Danio rerio si:ch211-113a14.12 (Histone H1)

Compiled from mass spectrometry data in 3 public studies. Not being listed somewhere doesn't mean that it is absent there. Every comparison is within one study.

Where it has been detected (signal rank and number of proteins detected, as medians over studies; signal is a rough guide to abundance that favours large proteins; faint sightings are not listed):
larva	rank 140 of 6000 (1 study)
sperm	rank 390 of 4700 (1 study)
testis	rank 720 of 1100 (1 study)